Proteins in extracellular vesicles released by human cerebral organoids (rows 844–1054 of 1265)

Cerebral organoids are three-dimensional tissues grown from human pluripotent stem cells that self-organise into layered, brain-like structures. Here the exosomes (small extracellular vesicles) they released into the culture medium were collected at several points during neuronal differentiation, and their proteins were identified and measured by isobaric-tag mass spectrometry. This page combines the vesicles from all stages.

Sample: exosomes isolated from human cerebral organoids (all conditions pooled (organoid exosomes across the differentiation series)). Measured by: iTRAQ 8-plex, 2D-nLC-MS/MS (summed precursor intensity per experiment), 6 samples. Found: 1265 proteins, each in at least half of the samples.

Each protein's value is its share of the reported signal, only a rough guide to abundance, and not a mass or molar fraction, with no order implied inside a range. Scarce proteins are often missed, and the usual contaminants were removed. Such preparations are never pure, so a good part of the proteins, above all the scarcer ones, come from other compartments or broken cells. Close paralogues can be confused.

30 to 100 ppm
{"gene": "ADGRG1", "protein_id": "Q9Y653", "protein": "Adhesion G-protein coupled receptor G1", "usual_location": "cell membrane and secreted"}
{"gene": "AKR7A2", "protein_id": "O43488", "protein": "Aflatoxin B1 aldehyde reductase member 2", "usual_location": "mitochondrion and Golgi"}
{"gene": "AP1M1", "protein_id": "Q9BXS5", "protein": "AP-1 complex subunit mu-1", "usual_location": "Golgi and cytoplasmic vesicle"}
{"gene": "ARL8A/ARL8B", "protein_id": "Q96BM9", "protein": "ADP-ribosylation factor-like protein 8A", "usual_location": "late endosome membrane and lysosome"}
{"gene": "ARPC5", "protein_id": "O15511", "protein": "Actin-related protein 2/3 complex subunit 5", "usual_location": "cytoplasm and cytoskeleton"}
{"gene": "B3GALT6", "protein_id": "Q96L58", "protein": "Beta-1,3-galactosyltransferase 6", "usual_location": "Golgi"}
{"gene": "CADM3", "protein_id": "Q8N126", "protein": "Cell adhesion molecule 3", "usual_location": "cell membrane and cell junction"}
{"gene": "CAPZA2", "protein_id": "P47755", "protein": "F-actin-capping protein subunit alpha-2", "usual_location": ""}
{"gene": "CPNE2/CPNE3/CPNE9/…", "protein_id": "Q96FN4", "protein": "Copine-2", "usual_location": "cytoplasm and nucleus"}
{"gene": "DLST", "protein_id": "P36957", "protein": "Dihydrolipoyllysine-residue succinyltransferase component of 2-oxoglutarate dehydrogenase complex, mitochondrial", "usual_location": "mitochondrion and nucleus"}
{"gene": "DNAJC3", "protein_id": "Q13217", "protein": "DnaJ homolog subfamily C member 3", "usual_location": "endoplasmic reticulum"}
{"gene": "DNAJC5", "protein_id": "Q9H3Z4", "protein": "DnaJ homolog subfamily C member 5", "usual_location": "cytoplasm and cytosol"}
{"gene": "EFNB3", "protein_id": "Q15768", "protein": "Ephrin-B3", "usual_location": "membrane"}
{"gene": "EIF3C/EIF3CL", "protein_id": "Q99613", "protein": "Eukaryotic translation initiation factor 3 subunit C", "usual_location": "cytoplasm"}
{"gene": "EIF4A2", "protein_id": "Q14240", "protein": "Eukaryotic initiation factor 4A-II", "usual_location": ""}
{"gene": "FARP1", "protein_id": "Q9Y4F1", "protein": "FERM, ARHGEF and pleckstrin domain-containing protein 1", "usual_location": "cell membrane and synapse"}
{"gene": "GNB4", "protein_id": "Q9HAV0", "protein": "Guanine nucleotide-binding protein subunit beta-4", "usual_location": ""}
{"gene": "IARS1", "protein_id": "P41252", "protein": "Isoleucine--tRNA ligase, cytoplasmic", "usual_location": "cytoplasm and cytosol"}
{"gene": "LAMA5", "protein_id": "O15230", "protein": "Laminin subunit alpha-5", "usual_location": "secreted and extracellular space"}
{"gene": "OAF", "protein_id": "Q86UD1", "protein": "Out at first protein homolog", "usual_location": ""}
{"gene": "PCSK5", "protein_id": "Q92824", "protein": "Proprotein convertase subtilisin/kexin type 5", "usual_location": "secreted and endomembrane system"}
{"gene": "PLP1", "protein_id": "P60201", "protein": "Myelin proteolipid protein", "usual_location": "cell membrane and myelin membrane"}
{"gene": "PLPPR3", "protein_id": "Q6T4P5", "protein": "Phospholipid phosphatase-related protein type 3", "usual_location": "membrane"}
{"gene": "PRKCSH", "protein_id": "P14314", "protein": "Glucosidase 2 subunit beta", "usual_location": "endoplasmic reticulum"}
{"gene": "PSMC6", "protein_id": "P62333", "protein": "26S proteasome regulatory subunit 10B", "usual_location": "cytoplasm and nucleus"}
{"gene": "PSMD1", "protein_id": "Q99460", "protein": "26S proteasome non-ATPase regulatory subunit 1", "usual_location": ""}
{"gene": "REN", "protein_id": "P00797", "protein": "Renin", "usual_location": "secreted and membrane"}
{"gene": "RPL15", "protein_id": "P61313", "protein": "Large ribosomal subunit protein eL15", "usual_location": "cytoplasm"}
{"gene": "RTRAF", "protein_id": "Q9Y224", "protein": "RNA transcription, translation and transport factor protein", "usual_location": "nucleus and cytoplasm"}
{"gene": "SCRN1", "protein_id": "Q12765", "protein": "Secernin-1", "usual_location": "cytoplasm"}
{"gene": "SYT11", "protein_id": "Q9BT88", "protein": "Synaptotagmin-11", "usual_location": "cytoplasmic vesicle membrane and perikaryon"}
{"gene": "TLN1", "protein_id": "Q9Y490", "protein": "Talin-1", "usual_location": "cell projection and ruffle membrane"}
{"gene": "XRCC1", "protein_id": "P18887", "protein": "DNA repair protein XRCC1", "usual_location": "nucleus and chromosome"}

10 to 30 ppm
{"gene": "AASDHPPT", "accession": "Q9NRN7", "protein": "L-aminoadipate-semialdehyde dehydrogenase-phosphopantetheinyl transferase", "usual_location": "cytoplasm and cytosol"}
{"gene": "ABI2", "accession": "Q9NYB9", "protein": "Abl interactor 2", "usual_location": "cytoplasm and nucleus"}
{"gene": "ACO1", "accession": "P21399", "protein": "Cytoplasmic aconitate hydratase", "usual_location": "cytoplasm and cytosol"}
{"gene": "ACSL3", "accession": "O95573", "protein": "Fatty acid CoA ligase Acsl3", "usual_location": "mitochondrion and peroxisome"}
{"gene": "ACTR1B", "accession": "P42025", "protein": "Beta-centractin", "usual_location": "cytoplasm and cytoskeleton"}
{"gene": "ADAM10", "accession": "O14672", "protein": "Disintegrin and metalloproteinase domain-containing protein 10", "usual_location": "cell membrane and Golgi"}
{"gene": "ADD1", "accession": "P35611", "protein": "Alpha-adducin", "usual_location": "cytoplasm and cytoskeleton"}
{"gene": "AFDN", "accession": "P55196", "protein": "Afadin", "usual_location": "cell junction and adherens junction"}
{"gene": "AGT", "accession": "P01019", "protein": "Angiotensinogen", "usual_location": "secreted"}
{"gene": "AIFM1", "accession": "O95831", "protein": "Apoptosis-inducing factor 1, mitochondrial", "usual_location": "mitochondrion and cytoplasm"}
{"gene": "AKR1A1", "accession": "P14550", "protein": "Aldo-keto reductase family 1 member A1", "usual_location": "cytoplasm and cytosol"}
{"gene": "ALCAM", "accession": "Q13740", "protein": "CD166 antigen", "usual_location": "cell membrane and cell projection"}
{"gene": "ANGPTL2", "accession": "Q9UKU9", "protein": "Angiopoietin-related protein 2", "usual_location": "secreted"}
{"gene": "ANP32E", "accession": "Q9BTT0", "protein": "Acidic leucine-rich nuclear phosphoprotein 32 family member E", "usual_location": "cytoplasm and nucleus"}
{"gene": "APMAP", "accession": "Q9HDC9", "protein": "Adipocyte plasma membrane-associated protein", "usual_location": "membrane"}
{"gene": "ARPC3", "accession": "O15145", "protein": "Actin-related protein 2/3 complex subunit 3", "usual_location": "cytoplasm and cytoskeleton"}
{"gene": "ATP2A2/ATP2A3", "accession": "P16615", "protein": "Sarcoplasmic/endoplasmic reticulum calcium ATPase 2", "usual_location": "endoplasmic reticulum and sarcoplasmic reticulum membrane"}
{"gene": "ATP2B4", "accession": "P23634", "protein": "Plasma membrane calcium-transporting ATPase 4", "usual_location": "cell membrane and cell projection"}
{"gene": "ATP5F1D", "accession": "P30049", "protein": "ATP synthase F(1) complex subunit delta, mitochondrial", "usual_location": "mitochondrion"}
{"gene": "ATP5PD", "accession": "O75947", "protein": "ATP synthase peripheral stalk subunit d, mitochondrial", "usual_location": "mitochondrion"}
{"gene": "ATP6AP1", "accession": "Q15904", "protein": "V-type proton ATPase subunit S1", "usual_location": "endoplasmic reticulum and cytoplasmic vesicle"}
{"gene": "ATP6V1H", "accession": "Q9UI12", "protein": "V-type proton ATPase subunit H", "usual_location": "cytoplasmic vesicle and clathrin-coated vesicle membrane"}
{"gene": "C1QL1", "accession": "O75973", "protein": "C1q-related factor", "usual_location": "secreted"}
{"gene": "C1QTNF4", "accession": "Q9BXJ3", "protein": "Complement C1q tumor necrosis factor-related protein 4", "usual_location": "secreted"}
{"gene": "CAB39", "accession": "Q9Y376", "protein": "Calcium-binding protein 39", "usual_location": "cytoplasm"}
{"gene": "CACYBP", "accession": "Q9HB71", "protein": "Calcyclin-binding protein", "usual_location": "nucleus and cytoplasm"}
{"gene": "CAD", "accession": "P27708", "protein": "Multifunctional protein CAD", "usual_location": "cytoplasm and nucleus"}
{"gene": "CALD1", "accession": "Q05682", "protein": "Caldesmon", "usual_location": "cytoplasm and cytoskeleton"}
{"gene": "CBX5", "accession": "P45973", "protein": "Chromobox protein homolog 5", "usual_location": "nucleus and chromosome"}
{"gene": "CELSR1", "accession": "Q9NYQ6", "protein": "Cadherin EGF LAG seven-pass G-type receptor 1", "usual_location": "cell membrane"}
{"gene": "CLDN6/CLDN4/CLDN9/…", "accession": "P56747", "protein": "Claudin-6", "usual_location": "cell junction and tight junction"}
{"gene": "CLIC4", "accession": "Q9Y696", "protein": "Chloride intracellular channel protein 4", "usual_location": "cytoplasm and cytoskeleton"}
{"gene": "CLIC6/CLIC5", "accession": "Q96NY7", "protein": "Chloride intracellular channel protein 6", "usual_location": "cytoplasm and cell membrane"}
{"gene": "COL11A1", "accession": "P12107", "protein": "Collagen alpha-1(XI) chain", "usual_location": "secreted and extracellular space"}
{"gene": "COL12A1", "accession": "Q99715", "protein": "Collagen alpha-1(XII) chain", "usual_location": "secreted and extracellular space"}
{"gene": "COL4A6", "accession": "Q14031", "protein": "Collagen alpha-6(IV) chain", "usual_location": "secreted and extracellular space"}
{"gene": "COPA", "accession": "P53621", "protein": "Coatomer subunit alpha", "usual_location": "cytoplasm and Golgi"}
{"gene": "COPS3", "accession": "Q9UNS2", "protein": "COP9 signalosome complex subunit 3", "usual_location": "cytoplasm and nucleus"}
{"gene": "COPS4", "accession": "Q9BT78", "protein": "COP9 signalosome complex subunit 4", "usual_location": "cytoplasm and nucleus"}
{"gene": "COX5A", "accession": "P20674", "protein": "Cytochrome c oxidase subunit 5A, mitochondrial", "usual_location": "mitochondrion"}
{"gene": "COX7A2", "accession": "P14406", "protein": "Cytochrome c oxidase subunit 7A2, mitochondrial", "usual_location": "mitochondrion"}
{"gene": "CRB2", "accession": "Q5IJ48", "protein": "Protein crumbs homolog 2", "usual_location": "apical cell membrane and cytoplasm"}
{"gene": "CSNK2A3/CSNK2A1", "accession": "Q8NEV1", "protein": "Casein kinase II subunit alpha 3", "usual_location": ""}
{"gene": "CSNK2B", "accession": "P67870", "protein": "Casein kinase II subunit beta", "usual_location": "nucleus"}
{"gene": "CTNNA1", "accession": "P35221", "protein": "Catenin alpha-1", "usual_location": "cytoplasm and cytoskeleton"}
{"gene": "CTPS2", "accession": "Q9NRF8", "protein": "CTP synthase 2", "usual_location": ""}
{"gene": "CUL3", "accession": "Q13618", "protein": "Cullin-3", "usual_location": "nucleus and Golgi"}
{"gene": "CYB5B", "accession": "O43169", "protein": "Cytochrome b5 type B", "usual_location": "mitochondrion"}
{"gene": "DARS1", "accession": "P14868", "protein": "Aspartate--tRNA ligase, cytoplasmic", "usual_location": "cytoplasm and cytosol"}
{"gene": "DBN1", "accession": "Q16643", "protein": "Drebrin", "usual_location": "cytoplasm and cell projection"}
{"gene": "DCLK1", "accession": "O15075", "protein": "Serine/threonine-protein kinase DCLK1", "usual_location": ""}
{"gene": "DDOST", "accession": "P39656", "protein": "Dolichyl-diphosphooligosaccharide--protein glycosyltransferase 48 kDa subunit", "usual_location": "endoplasmic reticulum"}
{"gene": "DDT", "accession": "P30046", "protein": "D-dopachrome decarboxylase", "usual_location": "cytoplasm"}
{"gene": "DDX1", "accession": "Q92499", "protein": "ATP-dependent RNA helicase DDX1", "usual_location": "nucleus and cytoplasm"}
{"gene": "DLD", "accession": "P09622", "protein": "Dihydrolipoyl dehydrogenase, mitochondrial", "usual_location": "mitochondrion and nucleus"}
{"gene": "DNM1/DNM3", "accession": "Q05193", "protein": "Dynamin-1", "usual_location": "cell membrane and membrane"}
{"gene": "DRAXIN", "accession": "Q8NBI3", "protein": "Draxin", "usual_location": "secreted"}
{"gene": "DYNC1I2", "accession": "Q13409", "protein": "Cytoplasmic dynein 1 intermediate chain 2", "usual_location": "cytoplasm and cytoskeleton"}
{"gene": "ECH1", "accession": "Q13011", "protein": "Delta(3,5)-Delta(2,4)-dienoyl-CoA isomerase, mitochondrial", "usual_location": "mitochondrion and peroxisome"}
{"gene": "EFEMP2", "accession": "O95967", "protein": "EGF-containing fibulin-like extracellular matrix protein 2", "usual_location": "secreted and extracellular space"}
{"gene": "EIF3A", "accession": "Q14152", "protein": "Eukaryotic translation initiation factor 3 subunit A", "usual_location": "cytoplasm"}
{"gene": "EIF3E", "accession": "P60228", "protein": "Eukaryotic translation initiation factor 3 subunit E", "usual_location": "cytoplasm and nucleus"}
{"gene": "EIF4A3", "accession": "P38919", "protein": "Eukaryotic initiation factor 4A-III", "usual_location": "nucleus and cytoplasm"}
{"gene": "EIF6", "accession": "P56537", "protein": "Eukaryotic translation initiation factor 6", "usual_location": "cytoplasm and nucleus"}
{"gene": "ELN", "accession": "P15502", "protein": "Elastin", "usual_location": "secreted and extracellular space"}
{"gene": "ERC1", "accession": "Q8IUD2", "protein": "ELKS/Rab6-interacting/CAST family member 1", "usual_location": "cytoplasm and cytoskeleton"}
{"gene": "ERFE", "accession": "Q4G0M1", "protein": "Erythroferrone", "usual_location": "secreted"}
{"gene": "ESM1", "accession": "Q9NQ30", "protein": "Endothelial cell-specific molecule 1", "usual_location": "secreted"}
{"gene": "ETF1", "accession": "P62495", "protein": "Eukaryotic peptide chain release factor subunit 1", "usual_location": "cytoplasm"}
{"gene": "ETHE1", "accession": "O95571", "protein": "Persulfide dioxygenase ETHE1, mitochondrial", "usual_location": "cytoplasm and nucleus"}
{"gene": "FGF2", "accession": "P09038", "protein": "Fibroblast growth factor 2", "usual_location": "secreted and nucleus"}
{"gene": "FLNC", "accession": "Q14315", "protein": "Filamin-C", "usual_location": "cytoplasm and membrane"}
{"gene": "FSTL1", "accession": "Q12841", "protein": "Follistatin-related protein 1", "usual_location": "secreted"}
{"gene": "GCAT", "accession": "O75600", "protein": "2-amino-3-ketobutyrate coenzyme A ligase, mitochondrial", "usual_location": "mitochondrion and nucleus"}
{"gene": "GFPT1", "accession": "Q06210", "protein": "Glutamine--fructose-6-phosphate aminotransferase [isomerizing] 1", "usual_location": ""}
{"gene": "GLOD4", "accession": "Q9HC38", "protein": "Glyoxalase domain-containing protein 4", "usual_location": "mitochondrion"}
{"gene": "H1-10", "accession": "Q92522", "protein": "Histone H1.10", "usual_location": "nucleus and chromosome"}
{"gene": "HACL1", "accession": "Q9UJ83", "protein": "2-hydroxyacyl-CoA lyase 1", "usual_location": "peroxisome"}
{"gene": "HADH", "accession": "Q16836", "protein": "Hydroxyacyl-coenzyme A dehydrogenase, mitochondrial", "usual_location": "mitochondrion"}
{"gene": "HINT3", "accession": "Q9NQE9", "protein": "Adenosine 5'-monophosphoramidase HINT3", "usual_location": "cytoplasm and nucleus"}
{"gene": "HNRNPF", "accession": "P52597", "protein": "Heterogeneous nuclear ribonucleoprotein F", "usual_location": "nucleus and nucleoplasm"}
{"gene": "HS6ST2", "accession": "Q96MM7", "protein": "Heparan-sulfate 6-O-sulfotransferase 2", "usual_location": "membrane"}
{"gene": "HSPB1", "accession": "P04792", "protein": "Heat shock protein beta-1", "usual_location": "cytoplasm and nucleus"}
{"gene": "IDH2", "accession": "P48735", "protein": "Isocitrate dehydrogenase [NADP], mitochondrial", "usual_location": "mitochondrion"}
{"gene": "IGF2R", "accession": "P11717", "protein": "Cation-independent mannose-6-phosphate receptor", "usual_location": "Golgi and endosome membrane"}
{"gene": "ISYNA1", "accession": "Q9NPH2", "protein": "Inositol-3-phosphate synthase 1", "usual_location": "cytoplasm"}
{"gene": "ITGAV", "accession": "P06756", "protein": "Integrin alpha-V", "usual_location": "cell membrane and cell junction"}
{"gene": "KIDINS220", "accession": "Q9ULH0", "protein": "Kinase D-interacting substrate of 220 kDa", "usual_location": "membrane and late endosome"}
{"gene": "L1TD1", "accession": "Q5T7N2", "protein": "LINE-1 type transposase domain-containing protein 1", "usual_location": ""}
{"gene": "LAMA1", "accession": "P25391", "protein": "Laminin subunit alpha-1", "usual_location": "secreted and extracellular space"}
{"gene": "LCP1/PLS3", "accession": "P13796", "protein": "Plastin-2", "usual_location": "cytoplasm and cytoskeleton"}
{"gene": "LLGL1", "accession": "Q15334", "protein": "Lethal(2) giant larvae protein homolog 1", "usual_location": "early endosome membrane and Golgi"}
{"gene": "LMAN2", "accession": "Q12907", "protein": "Vesicular integral-membrane protein VIP36", "usual_location": "endoplasmic reticulum and Golgi"}
{"gene": "LOXL2", "accession": "Q9Y4K0", "protein": "Lysyl oxidase homolog 2", "usual_location": "secreted and extracellular space"}
{"gene": "LRP1B", "accession": "Q9NZR2", "protein": "Low-density lipoprotein receptor-related protein 1B", "usual_location": "membrane"}
{"gene": "LRPPRC", "accession": "P42704", "protein": "Leucine-rich PPR motif-containing protein, mitochondrial", "usual_location": "mitochondrion and nucleus"}
{"gene": "LRRC59", "accession": "Q96AG4", "protein": "Leucine-rich repeat-containing protein 59", "usual_location": "microsome membrane and endoplasmic reticulum"}
{"gene": "LYPLA2", "accession": "O95372", "protein": "Acyl-protein thioesterase 2", "usual_location": "cytoplasm"}
{"gene": "MAMDC2", "accession": "Q7Z304", "protein": "MAM domain-containing protein 2", "usual_location": "secreted and extracellular space"}
{"gene": "MEP1A", "accession": "Q16819", "protein": "Meprin A subunit alpha", "usual_location": "membrane"}
{"gene": "MT-CO2", "accession": "P00403", "protein": "Cytochrome c oxidase subunit 2", "usual_location": "mitochondrion"}
{"gene": "NAGK", "accession": "Q9UJ70", "protein": "N-acetyl-D-glucosamine kinase", "usual_location": ""}
{"gene": "NAPA", "accession": "P54920", "protein": "Alpha-soluble NSF attachment protein", "usual_location": "cell membrane"}
{"gene": "NAPG", "accession": "Q99747", "protein": "Gamma-soluble NSF attachment protein", "usual_location": "membrane and Golgi"}
{"gene": "NES", "accession": "P48681", "protein": "Nestin", "usual_location": ""}
{"gene": "NHERF1", "accession": "O14745", "protein": "Na(+)/H(+) exchange regulatory cofactor NHE-RF1", "usual_location": "cytoplasm and apical cell membrane"}
{"gene": "NIPSNAP1", "accession": "Q9BPW8", "protein": "Protein NipSnap homolog 1", "usual_location": "mitochondrion"}
{"gene": "NLGN3", "accession": "Q9NZ94", "protein": "Neuroligin-3", "usual_location": "cell membrane and synapse"}
{"gene": "NOTCH1", "accession": "P46531", "protein": "Neurogenic locus notch homolog protein 1", "usual_location": "cell membrane and late endosome membrane"}
{"gene": "NRAS", "accession": "P01111", "protein": "GTPase NRas", "usual_location": "cell membrane and Golgi"}
{"gene": "NSF", "accession": "P46459", "protein": "Vesicle-fusing ATPase", "usual_location": "cytoplasm"}
{"gene": "NSFL1C", "accession": "Q9UNZ2", "protein": "NSFL1 cofactor p47", "usual_location": "nucleus and Golgi"}
{"gene": "NUDC", "accession": "Q9Y266", "protein": "Nuclear migration protein nudC", "usual_location": "cytoplasm and cytoskeleton"}
{"gene": "OTUB1", "accession": "Q96FW1", "protein": "Ubiquitin thioesterase OTUB1", "usual_location": "cytoplasm"}
{"gene": "PCYOX1", "accession": "Q9UHG3", "protein": "Prenylcysteine oxidase 1", "usual_location": "lysosome"}
{"gene": "PFKL", "accession": "P17858", "protein": "ATP-dependent 6-phosphofructokinase, liver type", "usual_location": "cytoplasm"}
{"gene": "PGM2L1", "accession": "Q6PCE3", "protein": "Glucose 1,6-bisphosphate synthase", "usual_location": "cytoplasm and cytosol"}
{"gene": "PKLR", "accession": "P30613", "protein": "Pyruvate kinase PKLR", "usual_location": ""}
{"gene": "PLXNC1", "accession": "O60486", "protein": "Plexin-C1", "usual_location": "membrane"}
{"gene": "PRMT1", "accession": "Q99873", "protein": "Protein arginine N-methyltransferase 1", "usual_location": "nucleus and nucleoplasm"}
{"gene": "PSMC4", "accession": "P43686", "protein": "26S proteasome regulatory subunit 6B", "usual_location": "cytoplasm and nucleus"}
{"gene": "PSMD10", "accession": "O75832", "protein": "26S proteasome non-ATPase regulatory subunit 10", "usual_location": "cytoplasm and nucleus"}
{"gene": "PSMD13", "accession": "Q9UNM6", "protein": "26S proteasome non-ATPase regulatory subunit 13", "usual_location": ""}
{"gene": "PSMD3", "accession": "O43242", "protein": "26S proteasome non-ATPase regulatory subunit 3", "usual_location": ""}
{"gene": "PTPRZ1", "accession": "P23471", "protein": "Receptor-type tyrosine-protein phosphatase zeta", "usual_location": "cell membrane and secreted"}
{"gene": "QPCT", "accession": "Q16769", "protein": "Glutaminyl-peptide cyclotransferase", "usual_location": "secreted"}
{"gene": "RANBP1", "accession": "P43487", "protein": "Ran-specific GTPase-activating protein", "usual_location": ""}
{"gene": "RAP1A", "accession": "P62834", "protein": "Ras-related protein Rap-1A", "usual_location": "cell membrane and cytoplasm"}
{"gene": "RAP1GDS1", "accession": "P52306", "protein": "Rap1 GTPase-GDP dissociation stimulator 1", "usual_location": "cytoplasm and cytosol"}
{"gene": "RARS1", "accession": "P54136", "protein": "Arginine--tRNA ligase, cytoplasmic", "usual_location": "cytoplasm and cytosol"}
{"gene": "RBBP4/RBBP7", "accession": "Q09028", "protein": "Histone-binding protein RBBP4", "usual_location": "nucleus and chromosome"}
{"gene": "RCN2", "accession": "Q14257", "protein": "Reticulocalbin-2", "usual_location": "endoplasmic reticulum"}
{"gene": "RGMB", "accession": "Q6NW40", "protein": "Repulsive guidance molecule B", "usual_location": "cell membrane and membrane raft"}
{"gene": "RPL17", "accession": "P18621", "protein": "Large ribosomal subunit protein uL22", "usual_location": "cytoplasm"}
{"gene": "RPL31", "accession": "P62899", "protein": "Large ribosomal subunit protein eL31", "usual_location": "cytoplasm"}
{"gene": "RPL35A", "accession": "P18077", "protein": "Large ribosomal subunit protein eL33", "usual_location": "cytoplasm"}
{"gene": "RPL5", "accession": "P46777", "protein": "Large ribosomal subunit protein uL18", "usual_location": "cytoplasm and nucleus"}
{"gene": "RPL6", "accession": "Q02878", "protein": "Large ribosomal subunit protein eL6", "usual_location": "cytoplasm and cytosol"}
{"gene": "RPS27L/RPS27", "accession": "Q71UM5", "protein": "Ribosomal protein eS27-like", "usual_location": ""}
{"gene": "RRAS2", "accession": "P62070", "protein": "Ras-related protein R-Ras2", "usual_location": "cell membrane and Golgi"}
{"gene": "RTCB", "accession": "Q9Y3I0", "protein": "RNA-splicing ligase RtcB homolog", "usual_location": "nucleus and cytoplasm"}
{"gene": "RUVBL1", "accession": "Q9Y265", "protein": "RuvB-like 1", "usual_location": "nucleus and nucleoplasm"}
{"gene": "S100A9", "accession": "P06702", "protein": "Protein S100-A9", "usual_location": "secreted and cytoplasm"}
{"gene": "SEC13", "accession": "P55735", "protein": "Protein SEC13 homolog", "usual_location": "cytoplasmic vesicle and copii-coated vesicle membrane"}
{"gene": "SEPTIN6", "accession": "Q14141", "protein": "Septin-6", "usual_location": "cytoplasm and cytoskeleton"}
{"gene": "SERINC1", "accession": "Q9NRX5", "protein": "Serine incorporator 1", "usual_location": "endoplasmic reticulum"}
{"gene": "SF3B3", "accession": "Q15393", "protein": "Splicing factor 3B subunit 3", "usual_location": "nucleus"}
{"gene": "SGTA", "accession": "O43765", "protein": "Small glutamine-rich tetratricopeptide repeat-containing protein alpha", "usual_location": "cytoplasm and nucleus"}
{"gene": "SHTN1", "accession": "A0MZ66", "protein": "Shootin-1", "usual_location": "perikaryon and cell projection"}
{"gene": "SLC25A13", "accession": "Q9UJS0", "protein": "Electrogenic aspartate/glutamate antiporter SLC25A13, mitochondrial", "usual_location": "mitochondrion"}
{"gene": "SRI", "accession": "P30626", "protein": "Sorcin", "usual_location": "cytoplasm and sarcoplasmic reticulum membrane"}
{"gene": "SRSF6/SRSF4", "accession": "Q13247", "protein": "Serine/arginine-rich splicing factor 6", "usual_location": "nucleus"}
{"gene": "SSB", "accession": "P05455", "protein": "Lupus La protein", "usual_location": "nucleus"}
{"gene": "STX12", "accession": "Q86Y82", "protein": "Syntaxin-12", "usual_location": "endosome membrane and Golgi"}
{"gene": "SULF2", "accession": "Q8IWU5", "protein": "Extracellular sulfatase Sulf-2", "usual_location": "endoplasmic reticulum and Golgi"}
{"gene": "TAGLN3", "accession": "Q9UI15", "protein": "Transgelin-3", "usual_location": ""}
{"gene": "TARS1", "accession": "P26639", "protein": "Threonine--tRNA ligase 1, cytoplasmic", "usual_location": "cytoplasm"}
{"gene": "TBCB", "accession": "Q99426", "protein": "Tubulin-folding cofactor B", "usual_location": "cytoplasm and cytoskeleton"}
{"gene": "TENM4", "accession": "Q6N022", "protein": "Teneurin-4", "usual_location": "cell membrane and cell projection"}
{"gene": "TLN2", "accession": "Q9Y4G6", "protein": "Talin-2", "usual_location": "cytoplasm and cell junction"}
{"gene": "TMED10", "accession": "P49755", "protein": "Transmembrane emp24 domain-containing protein 10", "usual_location": "endoplasmic reticulum and Golgi"}
{"gene": "TPBG", "accession": "Q13641", "protein": "Trophoblast glycoprotein", "usual_location": "cell membrane"}
{"gene": "TPT1", "accession": "P13693", "protein": "Translationally-controlled tumor protein", "usual_location": "cytoplasm"}
{"gene": "TSPAN4", "accession": "O14817", "protein": "Tetraspanin-4", "usual_location": "cell membrane"}
{"gene": "TSPAN7", "accession": "P41732", "protein": "Tetraspanin-7", "usual_location": "membrane"}
{"gene": "TSPAN9", "accession": "O75954", "protein": "Tetraspanin-9", "usual_location": "membrane"}
{"gene": "TUFM", "accession": "P49411", "protein": "Elongation factor Tu, mitochondrial", "usual_location": "mitochondrion"}
{"gene": "UBE2M", "accession": "P61081", "protein": "NEDD8-conjugating enzyme Ubc12", "usual_location": ""}
{"gene": "UGGT1", "accession": "Q9NYU2", "protein": "UDP-glucose:glycoprotein glucosyltransferase 1", "usual_location": "endoplasmic reticulum"}
{"gene": "UPB1", "accession": "Q9UBR1", "protein": "Beta-ureidopropionase", "usual_location": "cytoplasm"}
{"gene": "VANGL2", "accession": "Q9ULK5", "protein": "Vang-like protein 2", "usual_location": "cell membrane"}
{"gene": "VCAN", "accession": "P13611", "protein": "Versican core protein", "usual_location": "secreted and extracellular space"}
{"gene": "VPS28", "accession": "Q9UK41", "protein": "Vacuolar protein sorting-associated protein 28 homolog", "usual_location": "cell membrane and late endosome membrane"}
{"gene": "VPS37B", "accession": "Q9H9H4", "protein": "Vacuolar protein sorting-associated protein 37B", "usual_location": "late endosome membrane"}
{"gene": "VTA1", "accession": "Q9NP79", "protein": "Vacuolar protein sorting-associated protein VTA1 homolog", "usual_location": "cytoplasm and endosome membrane"}
{"gene": "WARS1", "accession": "P23381", "protein": "Tryptophan--tRNA ligase, cytoplasmic", "usual_location": "cytoplasm"}
{"gene": "XPR1", "accession": "Q9UBH6", "protein": "Solute carrier family 53 member 1", "usual_location": "cell membrane"}
{"gene": "XYLT1", "accession": "Q86Y38", "protein": "Xylosyltransferase 1", "usual_location": "Golgi and secreted"}